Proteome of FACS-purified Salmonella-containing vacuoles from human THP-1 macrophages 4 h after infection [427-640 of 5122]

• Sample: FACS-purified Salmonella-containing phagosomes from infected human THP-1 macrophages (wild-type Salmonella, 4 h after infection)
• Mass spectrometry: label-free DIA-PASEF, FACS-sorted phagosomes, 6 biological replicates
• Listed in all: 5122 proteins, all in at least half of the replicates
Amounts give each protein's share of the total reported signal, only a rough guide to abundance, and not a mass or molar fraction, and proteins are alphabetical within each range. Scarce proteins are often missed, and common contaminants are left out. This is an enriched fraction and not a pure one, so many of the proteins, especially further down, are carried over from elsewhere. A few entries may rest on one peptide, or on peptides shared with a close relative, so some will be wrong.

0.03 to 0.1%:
Alanine--tRNA ligase, mitochondrial (AARS2); ATP-binding cassette sub-family B member 10, mitochondrial (ABCB10); Palmitoyl-protein thioesterase ABHD10, mitochondrial (ABHD10); Acyl-coenzyme A thioesterase 1 (ACOT1); Medium-chain acyl-CoA ligase ACSF2, mitochondrial (ACSF2); Fatty acid CoA ligase Acsl3 (ACSL3); Actin-related protein 3 (ACTR3); Disintegrin and metalloproteinase domain-containing protein 10 (ADAM10).
ADP-dependent glucokinase (ADPGK); Mitochondrial inner membrane m-AAA protease component AFG3L2 (AFG3L2); AP-2 complex subunit sigma (AP2S1); Adipocyte plasma membrane-associated protein (APMAP); ADP-ribosylation factor 6 (ARF6); Armadillo repeat-containing X-linked protein 3 (ARMCX3); Actin-related protein 2/3 complex subunit 3 (ARPC3); Endoplasmic reticulum transmembrane helix translocase (ATP13A1).
Sodium/potassium-transporting ATPase subunit alpha-3 (ATP1A3); Sodium/potassium-transporting ATPase subunit beta-3 (ATP1B3); V-type proton ATPase subunit B, brain isoform (ATP6V1B2); V-type proton ATPase subunit E 1 (ATP6V1E1); ATP synthase subunit beta (atpD) from Salmonella enterica; Zinc-alpha-2-glycoprotein (AZGP1); 2-oxoisovalerate dehydrogenase subunit alpha, mitochondrial (BCKDHA); 2-oxoisovalerate dehydrogenase subunit beta, mitochondrial (BCKDHB).
Bcl-2-like protein 13 (BCL2L13); Calmodulin-1 (CALM1/CALM2/CALM3); Calumenin (CALU); F-actin-capping protein subunit beta (CAPZB); Caspase recruitment domain-containing protein 19 (CARD19); CD276 antigen (CD276); Leukocyte surface antigen CD47 (CD47); Leukocyte surface antigen CD53 (CD53).
Cofilin-1 (CFL1); Chloride intracellular channel protein 1 (CLIC1); Procollagen galactosyltransferase 1 (COLGALT1); Coronin-7 (CORO7); Cytochrome c oxidase assembly protein COX20, mitochondrial (COX20); L-xylulose reductase (DCXR); Probable ATP-dependent RNA helicase DDX5 (DDX5); 2-oxoadipate dehydrogenase complex component E1 (DHTKD1).
ATP-dependent RNA helicase DHX30 (DHX30); Dedicator of cytokinesis protein 11 (DOCK11); Dolichol-phosphate mannosyltransferase subunit 1 (DPM1); Thymidylate kinase (DTYMK); ER membrane protein complex subunit 3 (EMC3); Enolase (eno) from Salmonella enterica; Erlin-1 (ERLIN1); Endoplasmic reticulum metallopeptidase 1 (ERMP1).
Extended synaptotagmin-2 (ESYT2); Electron transfer flavoprotein-ubiquinone oxidoreductase, mitochondrial (ETFDH); Protein FAM3C (FAM3C); Ubiquitin-like FUBI-ribosomal protein eS30 fusion protein (FAU); Fructose-bisphosphate aldolase (fba) from Salmonella enterica; High affinity immunoglobulin epsilon receptor subunit gamma (FCER1G); Squalene synthase (FDFT1); Filamin-A (FLNA).
Glycerol kinase (glpK) from Salmonella enterica; Guanine nucleotide-binding protein subunit alpha-13 (GNA13); Glypican-4 (GPC4); Glutathione S-transferase kappa 1 (GSTK1); 2-hydroxyacyl-CoA lyase 1 (HACL1); Haloacid dehalogenase-like hydrolase domain-containing 5 (HDHD5); Adenosine 5'-monophosphoramidase HINT2 (HINT2); Heterogeneous nuclear ribonucleoprotein H (HNRNPH1).
Heterogeneous nuclear ribonucleoprotein U (HNRNPU); DNA-binding protein H-NS (hns) from Salmonella enterica; Heparan sulfate 2-O-sulfotransferase 1 (HS2ST1); Heat shock protein beta-1 (HSPB1); Hypoxia up-regulated protein 1 (HYOU1); Isoleucine--tRNA ligase, mitochondrial (IARS2); Isocitrate dehydrogenase [NAD] subunit beta, mitochondrial (IDH3B); L-amino-acid oxidase (IL4I1).
Ras GTPase-activating-like protein IQGAP1 (IQGAP1); Alpha-ketoglutarate dehydrogenase component 4 (KGD4); GTPase KRas (KRAS); Delta(14)-sterol reductase LBR (LBR); Lamin-B1 (LMNB1); Complex III assembly factor LYRM7 (LYRM7); Dolichyl-diphosphooligosaccharide--protein glycosyltransferase subunit MAGT1 (MAGT1); Malate dehydrogenase (mdh) from Salmonella enterica.
Malate dehydrogenase, cytoplasmic (MDH1); Major facilitator superfamily domain-containing protein 10 (MFSD10); Malectin (MLEC); Corrinoid adenosyltransferase MMAB (MMAB); Matrix metalloproteinase-14 (MMP14); Methylmalonyl-CoA mutase, mitochondrial (MMUT); Large ribosomal subunit protein uL1m (MRPL1); Large ribosomal subunit protein uL11m (MRPL11).
Large ribosomal subunit protein uL14m (MRPL14); Large ribosomal subunit protein uL16m (MRPL16); Large ribosomal subunit protein bL21m (MRPL21); Large ribosomal subunit protein uL22m (MRPL22); Large ribosomal subunit protein uL23m (MRPL23); Large ribosomal subunit protein mL37 (MRPL37); Large ribosomal subunit protein mL43 (MRPL43); Large ribosomal subunit protein mL50 (MRPL50).
Large ribosomal subunit protein mL62 (MRPL58); Small ribosomal subunit protein uS3m (MRPS24); Small ribosomal subunit protein mS33 (MRPS33); Small ribosomal subunit protein mS34 (MRPS34); Small ribosomal subunit protein uS7m (MRPS7); Cytochrome c oxidase subunit 1 (MT-CO1); Mitochondrial carrier homolog 1 (MTCH1); Unconventional myosin-Ie (MYO1E).
Unconventional myosin-If (MYO1F); NADH dehydrogenase [ubiquinone] 1 alpha subcomplex subunit 2 (NDUFA2); NADH dehydrogenase [ubiquinone] 1 alpha subcomplex subunit 7 (NDUFA7); NADH dehydrogenase [ubiquinone] 1 beta subcomplex subunit 1 (NDUFB1); NADH dehydrogenase [ubiquinone] 1 beta subcomplex subunit 5, mitochondrial (NDUFB5); NADH dehydrogenase [ubiquinone] 1 beta subcomplex subunit 8, mitochondrial (NDUFB8); NADH dehydrogenase [ubiquinone] iron-sulfur protein 4, mitochondrial (NDUFS4); NADH dehydrogenase [ubiquinone] iron-sulfur protein 6, mitochondrial (NDUFS6).
NADH dehydrogenase [ubiquinone] flavoprotein 3, mitochondrial (NDUFV3); Protein NipSnap homolog 2 (NIPSNAP2); BOS complex subunit NOMO1 (NOMO1); Ornithine aminotransferase, mitochondrial (OAT); Oxysterol-binding protein-related protein 8 (OSBPL8); Succinyl-CoA:3-ketoacid coenzyme A transferase 1, mitochondrial (OXCT1); Membrane-associated progesterone receptor component 1 (PGRMC1); Acid phosphatase (phoN) from Salmonella enterica.
Phosphatidylinositol 4-kinase type 2-alpha (PI4K2A); Presequence protease, mitochondrial (PITRM1); Pyruvate kinase PKM (PKM); Phospholipid scramblase 1 (PLSCR1); Mitochondrial-processing peptidase subunit beta (PMPCB); Polymerase delta-interacting protein 2 (POLDIP2); Small ribosomal subunit protein mS39 (PTCD3); Prostaglandin reductase 3 (PTGR3).
Tyrosine-protein phosphatase non-receptor type 1 (PTPN1); Receptor-type tyrosine-protein phosphatase C (PTPRC); Ras-related protein Rab-27A (RAB27A); Ras-related protein Rab-35 (RAB35); Ras-related C3 botulinum toxin substrate 1 (RAC1); Ras-related protein Ral-A (RALA); Retinol dehydrogenase 11 (RDH11); Required for meiotic nuclear division protein 1 homolog (RMND1).
Ribonuclease T2 (RNASET2); Large ribosomal subunit protein uL16 (RPL10); Large ribosomal subunit protein uL1 (RPL10A); Large ribosomal subunit protein uL5 (RPL11); Large ribosomal subunit protein eL19 (RPL19); Large ribosomal subunit protein uL23 (RPL23A); Large ribosomal subunit protein eL33 (RPL35A); Large ribosomal subunit protein bL12 (rplL) from Salmonella enterica.
Large ribosomal subunit protein uL30 (rpmD) from Salmonella enterica; Small ribosomal subunit protein eS10 (RPS10); Small ribosomal subunit protein uS17 (RPS11); Small ribosomal subunit protein uS15 (RPS13); Small ribosomal subunit protein uS8 (RPS15A); Small ribosomal subunit protein uS5 (RPS2); Small ribosomal subunit protein eS26 (RPS26); Small ribosomal subunit protein eS1 (RPS3A).
Small ribosomal subunit protein eS8 (RPS8); Small ribosomal subunit protein uS4 (RPS9); Ribosome-binding protein 1 (RRBP1); Protein S100-A8 (S100A8); Sigma non-opioid intracellular receptor 1 (SIGMAR1); Neutral amino acid transporter B(0) (SLC1A5); ADP/ATP translocase 1 (SLC25A4); Solute carrier family 2, facilitated glucose transporter member 1 (SLC2A1).
SLC35A4 upstream open reading frame protein (SLC35A4); Large neutral amino acids transporter small subunit 1 (SLC7A5); Staphylococcal nuclease domain-containing protein 1 (SND1); Signal recognition particle receptor subunit beta (SRPRB); Translocon-associated protein subunit gamma (SSR3); Syntaxin-binding protein 3 (STXBP3); Succinate--CoA ligase [GDP-forming] subunit beta, mitochondrial (SUCLG2); Threonine--tRNA ligase, mitochondrial (TARS2).
Transferrin receptor protein 1 (TFRC); Transmembrane 9 superfamily member 3 (TM9SF3); Transmembrane emp24 domain-containing protein 9 (TMED9); Transmembrane protein 43 (TMEM43); Transmembrane protein with metallophosphoesterase domain (TMPPE); Mitochondrial import receptor subunit TOM22 homolog (TOMM22); tRNA methyltransferase 10 homolog C (TRMT10C); Thioredoxin domain-containing protein 5 (TXNDC5).
E3 UFM1-protein ligase 1 (UFL1); UDP-glucose:glycoprotein glucosyltransferase 1 (UGGT1); Cytochrome b-c1 complex subunit 6, mitochondrial (UQCRH); Vesicle-associated membrane protein 8 (VAMP8); von Willebrand factor A domain-containing protein 8 (VWA8); Cardiolipin synthase B (ybhO) from Salmonella enterica.

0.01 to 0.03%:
Phosphatidylserine lipase ABHD16A (ABHD16A); Outer mitochondrial transmembrane helix translocase (ATAD1); V-type proton ATPase catalytic subunit A (ATP6V1A); Clathrin heavy chain 1 (CLTC); Cytochrome c oxidase subunit 7C, mitochondrial (COX7C); Cytochrome c (CYCS); Dysferlin (DYSF); 3-beta-hydroxysteroid-Delta(8),Delta(7)-isomerase (EBP); Large ribosomal subunit protein mL64 (GADD45GIP1); Glutaryl-CoA dehydrogenase, mitochondrial (GCDH); Integrin alpha-X (ITGAX); Cytosol aminopeptidase (LAP3); Protein ERGIC-53 (LMAN1); Microsomal glutathione S-transferase 1 (MGST1); Large ribosomal subunit protein mL40 (MRPL40); Large ribosomal subunit protein mL45 (MRPL45); Large ribosomal subunit protein uL29m (MRPL47); Metaxin-2 (MTX2); NAD kinase 2, mitochondrial (NADK2); Outer membrane protein X (ompX) from Salmonella enterica; Oligosaccharyltransferase complex subunit OSTC (OSTC); Proteolipid protein 2 (PLP2); Ras-related protein Rap-2b (RAP2B).
Rhomboid domain-containing protein 2 (RHBDD2); Small ribosomal subunit protein uS7 (rpsG) from Salmonella enterica; Ras-related GTP-binding protein C (RRAGC); Syntenin-1 (SDCBP); Translocation protein SEC63 homolog (SEC63); Zinc transporter 7 (SLC30A7); Adenosine 3'-phospho 5'-phosphosulfate transporter 1 (SLC35B2); Signal peptidase complex subunit 2 (SPCS2); Antigen peptide transporter 2 (TAP2).